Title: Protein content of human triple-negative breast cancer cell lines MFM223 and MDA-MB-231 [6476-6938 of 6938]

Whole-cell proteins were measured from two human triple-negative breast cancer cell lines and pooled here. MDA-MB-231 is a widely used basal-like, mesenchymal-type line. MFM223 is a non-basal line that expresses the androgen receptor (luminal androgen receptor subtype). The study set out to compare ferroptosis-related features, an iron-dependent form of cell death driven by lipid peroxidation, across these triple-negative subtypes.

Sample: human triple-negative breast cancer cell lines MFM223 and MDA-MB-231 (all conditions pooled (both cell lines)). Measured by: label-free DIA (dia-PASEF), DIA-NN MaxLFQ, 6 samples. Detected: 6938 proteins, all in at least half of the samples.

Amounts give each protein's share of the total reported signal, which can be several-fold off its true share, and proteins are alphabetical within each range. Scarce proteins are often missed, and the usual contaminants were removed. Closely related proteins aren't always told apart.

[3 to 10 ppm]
• ADAMTS15 A disintegrin and metalloproteinase with thrombospondin motifs 15
• ADGRF5 Adhesion G protein-coupled receptor F5
• ALDH3B2 Aldehyde dehydrogenase family 3 member B2
• ALMS1 Centrosome-associated protein ALMS1
• AP5B1 AP-5 complex subunit beta-1
• ARHGAP6 Rho GTPase-activating protein 6
• ARNT2 Aryl hydrocarbon receptor nuclear translocator 2
• ARRDC3 Arrestin domain-containing protein 3
• ASNSD1 Asparagine synthetase domain-containing protein 1
• ATP2C2 Calcium-transporting ATPase type 2C member 2
• BRCA2 Breast cancer type 2 susceptibility protein
• BTBD8 BTB/POZ domain-containing protein 8
• C2CD2 C2 domain-containing protein 2
• CCDC61 Centrosomal protein CCDC61
• CCDC8 Coiled-coil domain-containing protein 8
• CDC7 Cell division cycle 7-related protein kinase
• CENPQ Centromere protein Q
• CEP104 Centrosomal protein of 104 kDa
• CEP152 Centrosomal protein of 152 kDa
• CHD6 Chromodomain-helicase-DNA-binding protein 6
• CLCN2 Chloride channel protein 2
• CNNM2 Metal transporter CNNM2
• CNST Consortin
• COL8A1 Collagen alpha-1(VIII) chain
• COQ10B Coenzyme Q-binding protein COQ10 homolog B, mitochondrial
• COQ9 Ubiquinone biosynthesis protein COQ9, mitochondrial
• CPNE2 Copine-2
• CTDSPL CTD small phosphatase-like protein
• DCP2 m7GpppN-mRNA hydrolase
• DCUN1D4 DCN1-like protein 4
• DDX60L Probable ATP-dependent RNA helicase DDX60-like
• DGKZ Diacylglycerol kinase zeta
• DNAAF2 Protein kintoun
• DOK1 Docking protein 1
• DTX2 Probable E3 ubiquitin-protein ligase DTX2
• EFNB2 Ephrin-B2
• ELAVL2 ELAV-like protein 2
• EPN3 Epsin-3
• FADS3 Fatty acid desaturase 3
• FBRSL1 Fibrosin-1-like protein
• FBXO6 F-box only protein 6
• FCGRT IgG receptor FcRn large subunit p51
• FIZ1 Flt3-interacting zinc finger protein 1
• FRMD5 FERM domain-containing protein 5
• FZR1 Fizzy-related protein homolog
• GRAMD2B GRAM domain-containing protein 2B
• HACE1 E3 ubiquitin-protein ligase HACE1
• HEXIM2 Protein HEXIM2
• HMGCR 3-hydroxy-3-methylglutaryl-coenzyme A reductase
• INVS Inversin
• IRF5 Interferon regulatory factor 5
• ITGA1 Integrin alpha-1
• KDM3A Lysine-specific demethylase 3A
• KIF18A Kinesin-like protein KIF18A
• KLC3 Kinesin light chain 3
• KYAT1 Kynurenine--oxoglutarate transaminase 1
• LETMD1 LETM1 domain-containing protein 1
• LIN9 Protein lin-9 homolog
• LMTK2 Serine/threonine-protein kinase LMTK2
• LOX Protein-lysine 6-oxidase
• LRRC1 Leucine-rich repeat-containing protein 1
• MARK1 Serine/threonine-protein kinase MARK1
• MILR1 Allergin-1
• MLLT6 Protein AF-17
• MRC2 C-type mannose receptor 2
• MTERF4 Transcription termination factor 4, mitochondrial
• MTMR3 Phosphatidylinositol-3,5-bisphosphate 3-phosphatase MTMR3
• NLRP1 NACHT, LRR and PYD domains-containing protein 1
• NOCT Nocturnin
• NPAT Protein NPAT
• OXLD1 Oxidoreductase-like domain-containing protein 1
• PANK1 Pantothenate kinase 1
• PAPOLG Poly(A) polymerase gamma
• PARP16 Protein mono-ADP-ribosyltransferase PARP16
• PDE5A cGMP-specific 3',5'-cyclic phosphodiesterase
• PGBD3 PiggyBac transposable element-derived protein 3
• PLXNA3 Plexin-A3
• PNPLA2 Patatin-like phospholipase domain-containing protein 2
• POLI DNA polymerase iota
• PPP1R9A Neurabin-1
• PTCD2 Pentatricopeptide repeat-containing protein 2, mitochondrial
• PTK2B Protein-tyrosine kinase 2-beta
• PTRH1 Peptidyl-tRNA hydrolase
• RAB3IL1 Guanine nucleotide exchange factor for Rab-3A
• RIN3 Ras and Rab interactor 3
• RLF Zinc finger protein Rlf
• RMND1 Required for meiotic nuclear division protein 1 homolog
• RNF115 E3 ubiquitin-protein ligase RNF115
• RNF146 E3 ubiquitin-protein ligase RNF146
• RNF4 E3 ubiquitin-protein ligase RNF4
• RTKN Rhotekin
• SCAMP2 Secretory carrier-associated membrane protein 2
• SECISBP2 Selenocysteine insertion sequence-binding protein 2
• SENP6 Sentrin-specific protease 6
• SFMBT2 Scm-like with four MBT domains protein 2
• SHPRH E3 ubiquitin-protein ligase SHPRH
• SHROOM1 Protein Shroom1
• SLC25A44 Solute carrier family 25 member 44
• SLC41A3 Solute carrier family 41 member 3
• SLFN13 Schlafen family member 13
• SMG5 Nonsense-mediated mRNA decay factor SMG5
• SPRYD3 SPRY domain-containing protein 3
• STK11 Serine/threonine-protein kinase STK11
• STON1 Stonin-1
• TAF11 Transcription initiation factor TFIID subunit 11
• TAF3 Transcription initiation factor TFIID subunit 3
• TANGO6 Transport and Golgi organization protein 6 homolog
• TASP1 Threonine aspartase 1
• TBC1D22A TBC1 domain family member 22A
• TCF12 Transcription factor 12
• TLR3 Toll-like receptor 3
• TSC22D1 TSC22 domain family protein 1
• TXNDC15 Thioredoxin domain-containing protein 15
• ULK1 Serine/threonine-protein kinase ULK1
• USP43 Ubiquitin carboxyl-terminal hydrolase 43
• WASF1 Actin-binding protein WASF1
• WWOX WW domain-containing oxidoreductase
• XPA DNA repair protein complementing XP-A cells
• ZC3H3 Zinc finger CCCH domain-containing protein 3
• ZC3H8 Zinc finger CCCH domain-containing protein 8
• ZFP62 Zinc finger protein 62 homolog
• ZNF460 Zinc finger protein 460
• ZNF462 Zinc finger protein 462
• ZNF552 Zinc finger protein 552
• ZNF629 Zinc finger protein 629

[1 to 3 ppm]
• ABRACL Costars family protein ABRACL
• ABRAXAS1 BRCA1-A complex subunit Abraxas 1
• ACSS3 Acyl-CoA synthetase short-chain family member 3, mitochondrial
• ACY3 N-acyl-aromatic-L-amino acid amidohydrolase (carboxylate-forming)
• ADCY9 Adenylate cyclase type 9
• ADGRL2 Adhesion G protein-coupled receptor L2
• AEN Apoptosis-enhancing nuclease
• AFF1 AF4/FMR2 family member 1
• AFMID Kynurenine formamidase
• AMN1 Protein AMN1 homolog
• ANKRD1 Ankyrin repeat domain-containing protein 1
• ANKS6 Ankyrin repeat and SAM domain-containing protein 6
• ANOS1 Anosmin-1
• AP3B2 AP-3 complex subunit beta-2
• APC Adenomatous polyposis coli protein
• APCDD1L Protein APCDD1-like
• AREL1 Apoptosis-resistant E3 ubiquitin protein ligase 1
• ARHGAP11A Rho GTPase-activating protein 11A
• ARHGAP19 Rho GTPase-activating protein 19
• ARHGAP22 Rho GTPase-activating protein 22
• ARHGAP31 Rho GTPase-activating protein 31
• ARID5B AT-rich interactive domain-containing protein 5B
• ARL14EP ARL14 effector protein
• ARMC5 Armadillo repeat-containing protein 5
• ARVCF Splicing regulator ARVCF
• ASXL1 Polycomb group protein ASXL1
• ATG4C Cysteine protease ATG4C
• B3GLCT Beta-1,3-glucosyltransferase
• BBC3 Bcl-2-binding component 3, isoforms 1/2
• BBS7 BBSome complex member BBS7
• BTBD9 BTB/POZ domain-containing protein 9
• C15orf39 Uncharacterized protein C15orf39
• C2CD3 C2 domain-containing protein 3
• C2orf15 Uncharacterized protein C2orf15
• CA13 Carbonic anhydrase 13
• CACNA2D1 Voltage-dependent calcium channel subunit alpha-2/delta-1
• CAPN5 Calpain-5
• CASP9 Caspase-9
• CBR4 3-oxoacyl-[acyl-carrier-protein] reductase
• CCDC112 Coiled-coil domain-containing protein 112
• CDCA7 Cell division cycle-associated protein 7
• CEP295 Centrosomal protein of 295 kDa
• CEP72 Centrosomal protein of 72 kDa
• CHN2 Beta-chimaerin
• CLDN7 Claudin-7
• CLMP CXADR-like membrane protein
• CMTR2 Cap-specific mRNA (nucleoside-2'-O-)-methyltransferase 2
• COL6A3 Collagen alpha-3(VI) chain
• COQ3 Ubiquinone biosynthesis O-methyltransferase, mitochondrial
• CPAMD8 C3 and PZP-like alpha-2-macroglobulin domain-containing protein 8
• CPM Carboxypeptidase M
• CRAMP1 Protein cramped-like
• CSPP1 Centrosome and spindle pole-associated protein 1
• CTSH Pro-cathepsin H
• CYP1A1 Cytochrome P450 1A1
• CYP2S1 Cytochrome P450 2S1
• CYP4V2 Cytochrome P450 4V2
• DCP1B mRNA-decapping enzyme 1B
• DDRGK1 DDRGK domain-containing protein 1
• DMWD Dystrophia myotonica WD repeat-containing protein
• DNMT3A DNA (cytosine-5)-methyltransferase 3A
• DNMT3B DNA (cytosine-5)-methyltransferase 3B
• DOCK11 Dedicator of cytokinesis protein 11
• DOT1L Histone-lysine N-methyltransferase, H3 lysine-79 specific
• DTD2 D-aminoacyl-tRNA deacylase 2
• E2F6 Transcription factor E2F6
• EEF2KMT Protein-lysine N-methyltransferase EEF2KMT
• EFCAB7 EF-hand calcium-binding domain-containing protein 7
• ELL2 RNA polymerase II elongation factor ELL2
• ENC1 Ectoderm-neural cortex protein 1
• ENTPD6 Ectonucleoside triphosphate diphosphohydrolase 6
• EPB41L4B Band 4.1-like protein 4B
• EPHX4 Epoxide hydrolase 4
• ERRFI1 ERBB receptor feedback inhibitor 1
• EXO1 Exonuclease 1
• EXPH5 Exophilin-5
• EYA3 Protein phosphatase EYA3
• FAAP100 Fanconi anemia core complex-associated protein 100
• FAM171A1 Protein FAM171A1
• FAM193B Protein FAM193B
• FAM76A Protein FAM76A
• FAM83F Protein FAM83F
• FAS Tumor necrosis factor receptor superfamily member 6
• FAT4 Protocadherin Fat 4
• FBH1 F-box DNA helicase 1
• FBLIM1 Filamin-binding LIM protein 1
• FBXO28 F-box only protein 28
• FBXW8 F-box/WD repeat-containing protein 8
• FERRY3 Ferry endosomal RAB5 effector complex subunit 3
• FHL1 Four and a half LIM domains protein 1
• FILIP1L Filamin A-interacting protein 1-like
• FOXO4 Forkhead box protein O4
• FOXP1 Forkhead box protein P1
• FRAS1 Extracellular matrix organizing protein FRAS1
• FRRS1 Ferric-chelate reductase 1
• FSTL3 Follistatin-related protein 3
• FTL Ferritin light chain
• GBP4 Guanylate-binding protein 4
• GEM GTP-binding protein GEM
• GNB5 Guanine nucleotide-binding protein subunit beta-5
• GPRIN3 G protein-regulated inducer of neurite outgrowth 3
• GSPT1 Eukaryotic peptide chain release factor GTP-binding subunit ERF3A
• GUCY1A2 Guanylate cyclase soluble subunit alpha-2
• HECA Headcase protein homolog
• HECW2 E3 ubiquitin-protein ligase HECW2
• HROB Homologous recombination OB-fold protein
• HSPA12A Heat shock 70 kDa protein 12A
• HSPA2 Heat shock-related 70 kDa protein 2
• IFI44 Interferon-induced protein 44
• IFT122 Intraflagellar transport protein 122 homolog
• IFT46 Intraflagellar transport protein 46 homolog
• IKBKE Inhibitor of nuclear factor kappa-B kinase subunit epsilon
• INSR Insulin receptor
• IP6K1 Inositol hexakisphosphate kinase 1
• ISYNA1 Inositol-3-phosphate synthase 1
• KANSL3 KAT8 regulatory NSL complex subunit 3
• KAT14 Cysteine-rich protein 2-binding protein
• KAT6B Histone acetyltransferase KAT6B
• KATNIP Katanin-interacting protein
• KCNQ5 Potassium voltage-gated channel subfamily KQT member 5
• KCTD20 BTB/POZ domain-containing protein KCTD20
• KIAA1549 UPF0606 protein KIAA1549
• KLHL12 Kelch-like protein 12
• KLHL21 Kelch-like protein 21
• KLHL22 Kelch-like protein 22
• KLHL9 Kelch-like protein 9
• L3MBTL3 Lethal(3)malignant brain tumor-like protein 3
• LAMA3 Laminin subunit alpha-3
• LDAH Lipid droplet-associated hydrolase
• LETM2 LETM1 domain-containing protein LETM2, mitochondrial
• LNX2 Ligand of Numb protein X 2
• LOXL4 Lysyl oxidase homolog 4
• LPGAT1 Acyl-CoA:lysophosphatidylglycerol acyltransferase 1
• MAML1 Mastermind-like protein 1
• MAP1A Microtubule-associated protein 1A
• MAP3K5 Mitogen-activated protein kinase kinase kinase 5
• MBD6 Methyl-CpG-binding domain protein 6
• MBOAT1 Membrane-bound glycerophospholipid O-acyltransferase 1
• MBTD1 MBT domain-containing protein 1
• MCC Colorectal mutant cancer protein
• MCM9 DNA helicase MCM9
• MCRS1 Microspherule protein 1
• MED13 Mediator of RNA polymerase II transcription subunit 13
• MED13L Mediator of RNA polymerase II transcription subunit 13-like
• METTL2B/METTL2A tRNA N(3)-cytidine methyltransferase METTL2B
• MICAL1 [F-actin]-monooxygenase MICAL1
• MICB MHC class I polypeptide-related sequence B
• MIEF1 Mitochondrial dynamics protein MIEF1
• MLLT10 Protein AF-10
• MLXIP MLX-interacting protein
• MRPS35 Small ribosomal subunit protein mS35
• MTFMT Methionyl-tRNA formyltransferase, mitochondrial
• MTRF1L Peptide chain release factor 1-like, mitochondrial
• MTSS2 Protein MTSS 2
• N4BP3 NEDD4-binding protein 3
• NAPB Beta-soluble NSF attachment protein
• NBEAL1 Neurobeachin-like protein 1
• NEIL3 Endonuclease 8-like 3
• NEK1 Serine/threonine-protein kinase Nek1
• NEK2 Serine/threonine-protein kinase Nek2
• NEO1 Neogenin
• NET1 Neuroepithelial cell-transforming gene 1 protein
• NFATC3 Nuclear factor of activated T-cells, cytoplasmic 3
• NPHP3 Nephrocystin-3
• NR1D2 Nuclear receptor subfamily 1 group D member 2
• OSBPL5 Oxysterol-binding protein-related protein 5
• PARD3B Partitioning defective 3 homolog B
• PBX2 Pre-B-cell leukemia transcription factor 2
• PECR Peroxisomal trans-2-enoyl-CoA reductase
• PEX11A Peroxisomal membrane protein 11A
• PHC1 Polyhomeotic-like protein 1
• PHLDA3 Pleckstrin homology-like domain family A member 3
• PIGB GPI alpha-1,2-mannosyltransferase 3
• PIGQ Phosphatidylinositol N-acetylglucosaminyltransferase subunit Q
• PIK3CD Phosphatidylinositol 4,5-bisphosphate 3-kinase catalytic subunit delta isoform
• PINK1 Serine/threonine-protein kinase PINK1, mitochondrial
• PLCL2 Inactive phospholipase C-like protein 2
• PNKD Probable thioesterase PNKD
• POC5 Centrosomal protein POC5
• PPP1R13B Apoptosis-stimulating of p53 protein 1
• PREX1 Phosphatidylinositol 3,4,5-trisphosphate-dependent Rac exchanger 1 protein
• PRIMPOL DNA-directed primase/polymerase protein
• PRKCE Protein kinase C epsilon type
• PRKCH Protein kinase C eta type
• PRKCZ Protein kinase C zeta type
• PRMT2 Protein arginine N-methyltransferase 2
• PRR14L Protein PRR14L
• PRR5 Proline-rich protein 5
• PSD3 PH and SEC7 domain-containing protein 3
• PTPN3 Tyrosine-protein phosphatase non-receptor type 3
• RAD54L2 Helicase ARIP4
• RALGAPA2 Ral GTPase-activating protein subunit alpha-2
• RAP1GAP2 Rap1 GTPase-activating protein 2
• RARA Retinoic acid receptor alpha
• RASSF5 Ras association domain-containing protein 5
• RBBP8 DNA endonuclease RBBP8
• RC3H1 Roquin-1
• RELB Transcription factor RelB
• REXO1 RNA exonuclease 1 homolog
• RHBDF2 Inactive rhomboid protein 2
• RIC1 Guanine nucleotide exchange factor subunit RIC1
• RIPK4 Receptor-interacting serine/threonine-protein kinase 4
• ROBO1 Roundabout homolog 1
• ROR2 Tyrosine-protein kinase transmembrane receptor ROR2
• RPF1 Ribosome production factor 1
• RPGR X-linked retinitis pigmentosa GTPase regulator
• RRAGD Ras-related GTP-binding protein D
• RTN1 Reticulon-1
• SCD5 Stearoyl-CoA desaturase 5
• SEMA3A Semaphorin-3A
• SEMA4D Semaphorin-4D
• SENP7 Sentrin-specific protease 7
• SESN2 Sestrin-2
• SESTD1 SEC14 domain and spectrin repeat-containing protein 1
• SETD5 Histone-lysine N-methyltransferase SETD5
• SH2B3 SH2B adapter protein 3
• SHISA2 Protein shisa-2 homolog
• SIAH2 E3 ubiquitin-protein ligase SIAH2
• SIRT5 NAD-dependent protein deacylase sirtuin-5, mitochondrial
• SKI Ski oncogene
• SLC14A1 Urea transporter 1
• SLC23A2 Solute carrier family 23 member 2
• SLC26A6 Solute carrier family 26 member 6
• SLC27A6 Long-chain fatty acid transport protein 6
• SLC35C2 Solute carrier family 35 member C2
• SLC35F2 Solute carrier family 35 member F2
• SLC43A1 Large neutral amino acids transporter small subunit 3
• SLC43A2 Large neutral amino acids transporter small subunit 4
• SLCO2A1 Solute carrier organic anion transporter family member 2A1
• SLF2 SMC5-SMC6 complex localization factor protein 2
• SMPD2 Sphingomyelin phosphodiesterase 2
• SMURF1 E3 ubiquitin-protein ligase SMURF1
• SNAP47 Synaptosomal-associated protein 47
• SNTB1 Beta-1-syntrophin
• SNX19 Sorting nexin-19
• SPHK2 Sphingosine kinase 2
• SPIN2A/SPIN2B Spindlin-2A
• SPRED2 Sprouty-related, EVH1 domain-containing protein 2
• STC1 Stanniocalcin-1
• STOML1 Stomatin-like protein 1
• STON2 Stonin-2
• STX17 Syntaxin-17
• STX1A Syntaxin-1A
• SUCO SUN domain-containing ossification factor
• SUV39H2 Histone-lysine N-methyltransferase SUV39H2
• SYNC Syncoilin
• TAF1 Transcription initiation factor TFIID subunit 1
• TATDN2 3'-5' RNA nuclease TATDN2
• TBC1D16 TBC1 domain family member 16
• TBC1D22B TBC1 domain family member 22B
• TDRP Testis development-related protein
• TEAD4 Transcriptional enhancer factor TEF-3
• TEC Tyrosine-protein kinase Tec
• TERF1 Telomeric repeat-binding factor 1
• TESK2 Dual specificity testis-specific protein kinase 2
• TEX9 Testis-expressed protein 9
• TFE3 Transcription factor E3
• THAP4 Peroxynitrite isomerase THAP4
• THEMIS2 Protein THEMIS2
• TIAM1 Rho guanine nucleotide exchange factor TIAM1
• TIGD2 Tigger transposable element-derived protein 2
• TINF2 TERF1-interacting nuclear factor 2
• TMC6 Transmembrane channel-like protein 6
• TMEM135 Transmembrane protein 135
• TMEM177 Transmembrane protein 177
• TMEM184C Transmembrane protein 184C
• TMEM40 Transmembrane protein 40
• TMEM62 Transmembrane protein 62
• TNRC6C Trinucleotide repeat-containing gene 6C protein
• TP73 Tumor protein p73
• TRMT44 Probable tRNA (uracil-O(2)-)-methyltransferase
• TTC28 Tetratricopeptide repeat protein 28
• TTC7B Tetratricopeptide repeat protein 7B
• TXNDC11 Thioredoxin domain-containing protein 11
• USP20 Ubiquitin carboxyl-terminal hydrolase 20
• USP30 Ubiquitin carboxyl-terminal hydrolase 30
• USP33 Ubiquitin carboxyl-terminal hydrolase 33
• VWA1 von Willebrand factor A domain-containing protein 1
• WDR91 WD repeat-containing protein 91
• WNK3 Serine/threonine-protein kinase WNK3
• XBP1 X-box-binding protein 1
• ZBTB14 Zinc finger and BTB domain-containing protein 14
• ZBTB38 Zinc finger and BTB domain-containing protein 38
• ZC3H10 Zinc finger CCCH domain-containing protein 10
• ZC3H12C Probable ribonuclease ZC3H12C
• ZCCHC7 Zinc finger CCHC domain-containing protein 7
• ZHX1 Zinc fingers and homeoboxes protein 1
• ZHX2 Zinc fingers and homeoboxes protein 2
• ZKSCAN8 Zinc finger protein with KRAB and SCAN domains 8
• ZNF124 Zinc finger protein 124
• ZNF143 Zinc finger protein 143
• ZNF239 Zinc finger protein 239
• ZNF316 Zinc finger protein 316
• ZNF516 Zinc finger protein 516
• ZNF574 Zinc finger protein 574
• ZNF592 Zinc finger protein 592
• ZNF646 Zinc finger protein 646
• ZNF672 Zinc finger protein 672
• ZNF768 Zinc finger protein 768
• ZNF800 Zinc finger protein 800
• ZZZ3 ZZ-type zinc finger-containing protein 3

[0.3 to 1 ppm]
• CCDC18 Coiled-coil domain-containing protein 18
• CENPT Centromere protein T
• CLIP4 CAP-Gly domain-containing linker protein 4
• FAM110B Protein FAM110B
• FAM83B Protein FAM83B
• FBN1 Fibrillin-1
• FOXC1 Forkhead box protein C1
• FST Follistatin
• GRIP1 Glutamate receptor-interacting protein 1
• HIVEP2 Transcription factor HIVEP2
• INPP5E Phosphatidylinositol polyphosphate 5-phosphatase type IV
• KIF26B Kinesin-like protein KIF26B
• LHFPL6 LHFPL tetraspan subfamily member 6 protein
• OGDHL 2-oxoglutarate dehydrogenase-like, mitochondrial
• PCGF5 Polycomb group RING finger protein 5
• PEAK1 Inactive tyrosine-protein kinase PEAK1
• PHF20 PHD finger protein 20
• PIK3C2B Phosphatidylinositol 4-phosphate 3-kinase C2 domain-containing subunit beta
• PKN3 Serine/threonine-protein kinase N3
• PLEKHM1 Pleckstrin homology domain-containing family M member 1
• PSD4 PH and SEC7 domain-containing protein 4
• PTGR3 Prostaglandin reductase 3
• RASAL1 RasGAP-activating-like protein 1
• SAMD12 Sterile alpha motif domain-containing protein 12
• SPSB3 SPRY domain-containing SOCS box protein 3
• SUOX Sulfite oxidase, mitochondrial
• TENM3 Teneurin-3
• TEP1 Telomerase protein component 1
• TMEM260 Protein O-mannosyl-transferase TMEM260
• TRAK1 Trafficking kinesin-binding protein 1
• UTP14C U3 small nucleolar RNA-associated protein 14 homolog C
• YEATS2 YEATS domain-containing protein 2
• ZBTB24 Zinc finger and BTB domain-containing protein 24
• ZNF234 Zinc finger protein 234
• ZNF407 Zinc finger protein 407
• ZNF594 Zinc finger protein 594
• ZNF644 Zinc finger protein 644